**Protein phosphatase 1 regulatory subunit (PPP1R12A), Sus scrofa**

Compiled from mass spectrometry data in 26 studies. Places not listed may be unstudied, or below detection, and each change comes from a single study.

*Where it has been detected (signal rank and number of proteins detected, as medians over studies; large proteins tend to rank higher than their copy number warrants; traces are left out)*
  endometrium  rank 470 of 5100 (1 study)
  lung lower lobe  rank 670 of 3200 (1 study)
  skeletal muscle  rank 330 of 780 (1 study)
  anterior pituitary cells  rank 980 of 6400 (1 study)
  lung  rank 650 of 2800 (2 studies, 420 to 870)
  jejunum  rank 480 of 1300 (1 study)
  lung upper lobe  rank 750 of 2900 (1 study)
  jejunum (Sus scrofa domesticus with Porcine epidemic diarrhea virus)  rank 540 of 1300 (1 study)
  granulosa cells  rank 1000 of 3100 (1 study)
  heart  rank 860 of 2400 (1 study)
  lung  rank 1200 of 4200 (2 studies, 800 to 1600)
  ileum  rank 1100 of 3300 (1 study)
  longissimus dorsi muscle  rank 1600 of 5100 (1 study)
  right atrium  rank 1600 of 5200 (1 study)
  IPEC-J2 cells  rank 1000 of 2000 (1 study)
  pancreatic ductal organoids  rank 2100 of 8300 (1 study)
  airway leukocytes  rank 1200 of 2400 (1 study)
  glomerulus  rank 860 of 1400 (1 study)
  IPEC-J2 cells (Sus scrofa with Salmonella enterica)  rank 1100 of 2100 (1 study)
  vocal fold  rank 930 of 1600 (1 study)
  left atrium  rank 1700 of 5200 (1 study)
  right ventricle  rank 1900 of 5000 (1 study)
  left ventricle  rank 2000 of 5000 (1 study)
  pancreas  rank 2400 of 6500 (2 studies, 2100 to 2700)
  cerebral cortex  rank 2000 of 4600 (1 study)
  heart left ventricle  rank 1800 of 3500 (1 study)
  liver  rank 2500 of 5600 (1 study)
  kidney  rank 1900 of 3300 (1 study)
  stomach pylorus  rank 1900 of 3000 (1 study)
  peripheral blood mononuclear cells  rank 1900 of 2800 (1 study)
  duodenum  rank 2200 of 3500 (1 study)
  caudate nucleus  rank 2600 of 5100 (1 study)

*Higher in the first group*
  Duchenne muscular dystrophy model (DMD exon 52 deletion) vs wild type — skeletal muscle (tibialis cranialis) of 3.5-month-old pigs — 1.7-fold (n=3)

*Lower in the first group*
  6 months vs 0 months old, large-body Lijiang pigs — longissimus dorsi muscle of large-body Lijiang pigs — 1.6-fold (n=3)